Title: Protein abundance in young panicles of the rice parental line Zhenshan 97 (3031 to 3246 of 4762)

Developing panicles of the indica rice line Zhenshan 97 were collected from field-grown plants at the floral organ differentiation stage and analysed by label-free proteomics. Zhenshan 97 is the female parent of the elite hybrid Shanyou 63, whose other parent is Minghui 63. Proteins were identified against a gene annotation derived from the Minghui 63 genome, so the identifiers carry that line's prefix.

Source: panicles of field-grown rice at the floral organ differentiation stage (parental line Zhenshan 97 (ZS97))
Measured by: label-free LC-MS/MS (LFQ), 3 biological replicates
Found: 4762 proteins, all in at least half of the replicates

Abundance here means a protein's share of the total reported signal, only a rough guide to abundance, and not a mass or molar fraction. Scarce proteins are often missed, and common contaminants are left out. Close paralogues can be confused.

Rank	Gene or accession	Name	Amount (ppm)
3031	OsMH_01T0444000.1	phospholipase A1-II 3	30
3032	OsMH_07T0008700.1	60S ribosomal protein L13a-2	30
3033	OsMH_09T0270600.1	transmembrane protein 87A	30
3034	OsMH_12T0344400.1	methylcrotonoyl-CoA carboxylase subunit alpha, mitochondrial	30
3035	OsMH_04T0400000.1	exosome complex component RRP4 homolog	30
3036	OsMH_09T0155300.2	probable protein phosphatase 2C 67	30
3037	OsMH_04T0083400.1	electron transfer flavoprotein subunit beta, mitochondrial	30
3038	OsMH_04T0337200.1	calmodulin-binding protein 60 D	30
3039	OsMH_10T0303800.1	thioredoxin-like protein YLS8	30
3040	OsMH_07T0060400.1	eukaryotic translation initiation factor 3 subunit E	30
3041	OsMH_06T0439600.1	conserved oligomeric Golgi complex subunit 7	30
3042	OsMH_03T0534400.4	transcriptional adapter ADA2	30
3043	OsMH_06T0092700.1	homeobox-leucine zipper protein ROC8	30
3044	OsMH_07T0049800.1	ethylene-insensitive protein 2	30
3045	OsMH_10T0354100.1	tetratricopeptide repeat protein SKI3	30
3046	OsMH_01T0661100.1	thioredoxin F, chloroplastic	30
3047	OsMH_07T0078400.1	C-Myc-binding protein	30
3048	OsMH_03T0256400.1	probable ribosomal protein S11, mitochondrial	30
3049	OsMH_06T0455500.5	U2 small nuclear ribonucleoprotein B	30
3050	OsMH_02T0463500.1	AP-2 complex subunit mu	30
3051	OsMH_12T0074800.2	protein FLX-like 3	30
3052	OsMH_07T0363400.2	protein THYLAKOID FORMATION1, chloroplastic	30
3053	OsMH_04T0279800.1	dnaJ homolog subfamily C member 2	30
3054	OsMH_05T0050800.2	macrophage erythroblast attacher	30
3055	OsMH_03T0040800.3	pheophorbide a oxygenase, chloroplastic	30
3056	OsMH_03T0500700.2	GPN-loop GTPase 3	30
3057	OsMH_07T0272200.1	glutamate--cysteine ligase B, chloroplastic	30
3058	OsMH_08T0169600.2	tobamovirus multiplication protein 2A	30
3059	OsMH_04T0003700.1	rhomboid-like protein 19	30
3060	OsMH_09T0226900.2	AUGMIN subunit 5	30
3061	OsMH_04T0428000.1	squamosa promoter-binding-like protein 7	30
3062	OsMH_04T0050600.4	plant cysteine oxidase 4	30
3063	OsMH_01T0217000.1	disease resistance protein RPM1	30
3064	OsMH_05T0352600.3	peptidyl-prolyl cis-trans isomerase FKBP20-1	29
3065	OsMH_04T0232200.1	FACT complex subunit SPT16	29
3066	OsMH_05T0106400.1	protein trichome birefringence-like 26	29
3067	OsMH_04T0484600.3	myosin-10 isoform X2	29
3068	OsMH_02T0046500.1	apoptosis-inducing factor 2	29
3069	OsMH_12T0022200.1	bifunctional aspartokinase/homoserine dehydrogenase 1 isoform X2	29
3070	OsMH_02T0512000.1	rac-like GTP-binding protein 3	29
3071	OsMH_01T0535300.1	translation initiation factor IF-2 isoform X1	29
3072	OsMH_01T0134000.2	protein NLP2-like	29
3073	OsMH_06T0058600.6	pre-mRNA-processing-splicing factor 8	29
3074	OsMH_02T0079300.1	pyrophosphate-energized vacuolar membrane proton pump	29
3075	OsMH_06T0475400.5	mitogen-activated protein kinase 12	29
3076	OsMH_05T0425100.1	probable polygalacturonase At1g80170	29
3077	OsMH_07T0146500.2	vesicle-associated membrane protein 724	29
3078	OsMH_01T0083000.1	zinc finger CCCH domain-containing protein 2	29
3079	OsMH_09T0359900.3	serine/threonine-protein kinase STY46	29
3080	OsMH_12T0055600.1	tubby-like F-box protein 14	29
3081	OsMH_05T0213700.1	quinone oxidoreductase-like protein 2 homolog	29
3082	OsMH_08T0314700.1	MKI67 FHA domain-interacting nucleolar phosphoprotein	29
3083	OsMH_10T0154400.1	zinc finger RNA-binding protein	29
3084	OsMH_05T0304500.1	BI1-like protein	29
3085	OsMH_04T0539600.5	probable protein arginine N-methyltransferase 6.1	29
3086	OsMH_05T0399900.1	cleavage stimulating factor 64	29
3087	OsMH_01T0381300.1	serine/threonine-protein phosphatase 6 regulatory subunit 3 isoform X2	29
3088	OsMH_03T0108400.2	two-component response regulator ORR21	29
3089	OsMH_06T0445000.1	probable alpha-glucosidase Os06g0675700	29
3090	OsMH_01T0113300.1	3-methyl-2-oxobutanoate hydroxymethyltransferase 1, mitochondrial	29
3091	OsMH_06T0054900.2	putative esterase YitV	29
3092	OsMH_11T0354300.1	UDP-glycosyltransferase 72B3	29
3093	OsMH_02T0111800.1	beta-galactosidase 4	29
3094	OsMH_01T0549100.3	zinc-metallopeptidase, peroxisomal	29
3095	OsMH_06T0475700.1	protein RER1A-like	29
3096	OsMH_10T0230800.2	probable methionine--tRNA ligase	29
3097	OsMH_02T0118400.2	homeobox protein ATH1	29
3098	OsMH_02T0026000.1	ADP-ribosylation factor	29
3099	OsMH_02T0481500.2	TBC1 domain family member 15	29
3100	OsMH_06T0441200.1	twinkle homolog protein, chloroplastic/mitochondrial isoform X1	29
3101	OsMH_07T0455400.3	putative protease Do-like 14	28
3102	OsMH_12T0328000.1	calcium-transporting ATPase 1, plasma membrane-type	28
3103	OsMH_06T0098100.3	protein TIC 22, chloroplastic	28
3104	OsMH_07T0172400.3	LOW QUALITY PROTEIN: protein argonaute 16-like	28
3105	OsMH_03T0505500.1	glutamate decarboxylase 1	28
3106	OsMH_01T0703500.4	thioredoxin Y, chloroplastic	28
3107	OsMH_05T0387900.3	NAD(P)H dehydrogenase (quinone) FQR1	28
3108	OsMH_03T0439800.1	serine/threonine-protein phosphatase BSL2 homolog	28
3109	OsMH_06T0041000.1	mitogen-activated protein kinase kinase 2	28
3110	OsMH_03T0521100.2	E3 ubiquitin-protein ligase HOS1	28
3111	OsMH_02T0388000.1	4-hydroxy-3-methylbut-2-en-1-yl diphosphate synthase (ferredoxin), chloroplastic	28
3112	OsMH_11T0183100.1	protein KTI12 homolog	28
3113	OsMH_05T0439300.3	golgin candidate 5	28
3114	OsMH_06T0396700.1	expansin-A16	28
3115	OsMH_06T0309400.6	probable protein phosphatase 2C 56 isoform X1	28
3116	OsMH_12T0060400.1	calcium-dependent protein kinase 11	28
3117	OsMH_01T0671700.1	delta(3,5)-Delta(2,4)-dienoyl-CoA isomerase, mitochondrial	28
3118	OsMH_01T0512100.9	50S ribosomal protein L20	28
3119	OsMH_02T0083100.3	mediator of RNA polymerase II transcription subunit 11	28
3120	OsMH_03T0573900.4	chromatin remodeling protein EBS isoform X1	28
3121	OsMH_05T0037400.2	serine/threonine-protein phosphatase BSL1 homolog isoform X1	28
3122	OsMH_08T0030000.1	homeobox-leucine zipper protein ROC7	28
3123	OsMH_07T0099000.1	leucine-rich repeat receptor-like tyrosine-protein kinase PXC3	28
3124	OsMH_06T0182500.1	protein translocase subunit SecA isoform X1	28
3125	OsMH_10T0366300.2	palmitoyl-protein thioesterase 1	28
3126	OsMH_02T0086500.1	peroxiredoxin-2E-2, chloroplastic	28
3127	OsMH_01T0667800.1	alpha-glucosidase 2 isoform X1	28
3128	OsMH_08T0366500.4	IAA-alanine resistance protein 1	28
3129	OsMH_01T0418500.1	uroporphyrinogen decarboxylase 1, chloroplastic	28
3130	OsMH_04T0410300.1	short-chain dehydrogenase/reductase 2b isoform X1	28
3131	OsMH_04T0004400.2	zinc finger CCCH domain-containing protein 24	28
3132	OsMH_08T0061200.2	thyroid adenoma-associated protein homolog	28
3133	OsMH_07T0384400.1	protein BZR1 homolog 1	28
3134	OsMH_05T0296200.1	peroxisomal adenine nucleotide carrier 1	28
3135	OsMH_04T0482800.1	cinnamyl alcohol dehydrogenase 7	28
3136	OsMH_02T0578400.1	bet1-like SNARE 1-1 isoform X1	28
3137	OsMH_06T0226200.1	tRNA(adenine(34)) deaminase, chloroplastic isoform X1	28
3138	OsMH_10T0264000.2	ras-related protein RABF1	28
3139	OsMH_10T0366700.1	WD repeat-containing protein WRAP73	28
3140	OsMH_10T0370100.1	10 kDa chaperonin	28
3141	OsMH_08T0341200.3	Golgi SNAP receptor complex member 1-1	28
3142	OsMH_12T0308600.1	probable Xaa-Pro aminopeptidase 3 isoform X2	28
3143	OsMH_05T0115500.1	probable calcium-binding protein CML18	28
3144	OsMH_07T0050400.1	putative deoxyribonuclease TATDN1 isoform X3	28
3145	OsMH_02T0259800.1	vegetative cell wall protein gp1 isoform X2	28
3146	OsMH_06T0004600.1	protein CWC15 homolog	28
3147	OsMH_04T0383200.1	cell division control protein 48 homolog B	27
3148	OsMH_11T0029900.1	alpha-L-arabinofuranosidase 1	27
3149	OsMH_06T0030000.1	hypersensitive-induced response protein 4	27
3150	OsMH_12T0258700.2	vacuolar protein sorting-associated protein 26A	27
3151	OsMH_05T0049900.1	serine carboxypeptidase-like 33 isoform X2	27
3152	OsMH_01T0308700.1	AP-3 complex subunit delta	27
3153	OsMH_04T0554100.4	protein CHROMATIN REMODELING 24 isoform X1	27
3154	OsMH_04T0298400.1	LOW QUALITY PROTEIN: 4-sulfomuconolactone hydrolase	27
3155	OsMH_03T0489000.1	probable linoleate 9S-lipoxygenase 4 isoform X1	27
3156	OsMH_02T0343000.1	trafficking protein particle complex subunit 12	27
3157	OsMH_11T0448400.3	ATP-citrate synthase alpha chain protein 2	27
3158	OsMH_08T0377100.2	mitochondrial uncoupling protein 5	27
3159	OsMH_07T0007900.3	MADS-box transcription factor 15 isoform X3	27
3160	OsMH_12T0211700.1	sulfite oxidase	27
3161	OsMH_12T0348700.1	WD repeat-containing protein 75	27
3162	OsMH_07T0415100.2	inter-alpha-trypsin inhibitor heavy chain H6	27
3163	OsMH_06T0004200.1	protein transport protein SEC16B homolog isoform X1	27
3164	OsMH_03T0408900.5	protein tas	27
3165	OsMH_05T0248300.2	cytosolic endo-beta-N-acetylglucosaminidase 1 isoform X2	27
3166	OsMH_04T0314100.2	alpha carbonic anhydrase 1, chloroplastic	27
3167	OsMH_09T0276200.3	gamma-tubulin complex component 3	27
3168	OsMH_03T0025500.1	NADH dehydrogenase [ubiquinone] 1 beta subcomplex subunit 7	27
3169	OsMH_02T0569900.1	diphthine--ammonia ligase	27
3170	OsMH_07T0226500.2	F-actin-capping protein subunit alpha	27
3171	OsMH_06T0371800.1	dehydrogenase/reductase SDR family member 12	27
3172	OsMH_08T0139700.1	bifunctional dethiobiotin synthetase/7,8-diamino-pelargonic acid aminotransferase, mitochondrial[Oryza sativa Japonica Group]	27
3173	OsMH_08T0371700.1	glycoprotein 3-alpha-L-fucosyltransferase A	27
3174	OsMH_05T0439000.1	putative lysozyme-like protein	27
3175	OsMH_05T0395500.2	MATH domain-containing protein At5g43560	27
3176	OsMH_09T0251500.1	probable CCR4-associated factor 1 homolog 7	27
3177	OsMH_07T0431600.1	serine/threonine-protein kinase STY8	27
3178	OsMH_10T0195900.8	restin homolog	27
3179	OsMH_01T0102000.1	GDSL esterase/lipase At5g45920	27
3180	OsMH_01T0482600.9	protein SWAP	27
3181	OsMH_08T0395100.1	pre-mRNA-splicing factor CWC25 homolog	27
3182	OsMH_07T0319500.1	glucan endo-1,3-beta-glucosidase 1	27
3183	OsMH_06T0031000.3	armadillo repeat-containing kinesin-like protein 2	27
3184	OsMH_11T0260300.1	GPI transamidase component PIG-T	27
3185	OsMH_01T0090800.2	probable serine/threonine-protein kinase At1g54610 isoform X1	27
3186	OsMH_02T0046300.1	DEAD-box ATP-dependent RNA helicase 35A	27
3187	OsMH_05T0336100.2	U-box domain-containing protein 29	27
3188	OsMH_11T0458000.1	transcription elongation factor B polypeptide 1	26
3189	OsMH_07T0384900.2	UDP-galactose transporter 2	26
3190	OsMH_04T0279100.1	methyltransferase-like protein 13	26
3191	OsMH_07T0367300.2	B3 domain-containing protein Os07g0563300 isoform X2	26
3192	OsMH_08T0281000.2	phosphoglucan phosphatase LSF1, chloroplastic	26
3193	OsMH_06T0031900.1	peptide methionine sulfoxide reductase A5	26
3194	OsMH_01T0683200.2	RNA-binding protein BRN1	26
3195	OsMH_12T0340300.1	serine/threonine-protein phosphatase 6 regulatory ankyrin repeat subunit B isoform X1	26
3196	OsMH_05T0454600.2	serine/threonine-protein kinase STY8	26
3197	OsMH_04T0557700.6	ABC transporter C family member 2	26
3198	OsMH_02T0307200.2	SART-1 family protein DOT2 isoform X1	26
3199	OsMH_01T0348800.1	DEAD-box ATP-dependent RNA helicase 15	26
3200	OsMH_11T0115000.1	probable carboxylesterase 18	26
3201	OsMH_02T0588300.2	protein ELC-like	26
3202	OsMH_12T0004600.1	SAM50-like protein SPAC17C9.06	26
3203	OsMH_10T0267500.3	ubiquitin-conjugating enzyme E2 4	26
3204	OsMH_11T0210200.1	pentatricopeptide repeat-containing protein At3g49240	26
3205	OsMH_10T0244400.2	glutathione reductase, chloroplastic	26
3206	OsMH_03T0019200.1	SUMO-conjugating enzyme SCE1	26
3207	OsMH_10T0059500.1	ubiquitin carboxyl-terminal hydrolase 9	26
3208	OsMH_06T0479100.2	protein SHI RELATED SEQUENCE 1	26
3209	OsMH_09T0162000.4	glutathione S-transferase T3	26
3210	OsMH_03T0596100.1	protein DEFECTIVE IN EXINE FORMATION 1	26
3211	OsMH_06T0472100.1	zinc finger CCCH domain-containing protein 46	26
3212	OsMH_09T0193600.1	probable histone acetyltransferase type B catalytic subunit	26
3213	OsMH_03T0616400.1	oxidoreductase UcpA	26
3214	OsMH_03T0601800.1	probable RNA 3-terminal phosphate cyclase-like protein	26
3215	OsMH_01T0392200.1	F-box/FBD/LRR-repeat protein At1g13570	26
3216	OsMH_05T0428900.1	putative clathrin assembly protein At2g01600	26
3217	OsMH_08T0012500.1	protein IQ-DOMAIN 1	26
3218	OsMH_04T0216100.1	oligoribonuclease	26
3219	OsMH_01T0446600.1	actin-related protein 2/3 complex subunit 2A	26
3220	OsMH_08T0422100.1	uridine kinase-like protein 1, chloroplastic	26
3221	OsMH_06T0094400.1	aminoacylase-1	26
3222	OsMH_03T0014400.1	riboflavin biosynthesis protein PYRD, chloroplastic	26
3223	OsMH_07T0045600.1		26
3224	OsMH_07T0455000.1	momilactone A synthase-like	26
3225	OsMH_01T0001100.1	snurportin-1	26
3226	OsMH_05T0379500.2	SNF1-related protein kinase regulatory subunit beta-1 isoform X1	26
3227	OsMH_02T0500300.2	potassium transporter 25 isoform X1	26
3228	OsMH_03T0449400.1	TATA-binding protein 2 isoform X1	25
3229	OsMH_09T0012200.1	protein DCL, chloroplastic	25
3230	OsMH_01T0023500.1	protein kinase 4	25
3231	OsMH_04T0351700.2	cyclic pyranopterin monophosphate synthase accessory protein, mitochondrial	25
3232	OsMH_01T0077400.1	phosducin-like protein 3	25
3233	OsMH_03T0503100.1	splicing factor 3A subunit 3	25
3234	OsMH_11T0045900.1	ribonuclease H2 subunit A	25
3235	OsMH_05T0217500.1	protein SSUH2 homolog	25
3236	OsMH_05T0104400.1	abscisic acid receptor PYL8	25
3237	OsMH_02T0449400.1	lysophospholipid acyltransferase 2	25
3238	OsMH_01T0703700.1	homeotic protein female sterile	25
3239	OsMH_03T0536500.1		25
3240	OsMH_02T0364500.3	NAP1-related protein 2	25
3241	OsMH_02T0387300.1	leucine-rich repeat receptor-like protein FASCIATED EAR2	25
3242	OsMH_03T0623700.1	probable carbohydrate esterase At4g34215	25
3243	OsMH_04T0526300.3	mediator of RNA polymerase II transcription subunit 7a	25
3244	OsMH_03T0596900.1	non-specific phospholipase C1	25
3245	OsMH_01T0031000.1	probable leucine-rich repeat receptor-like protein kinase At1g68400	25
3246	OsMH_05T0465300.1	protein ASPARTIC PROTEASE IN GUARD CELL 1	25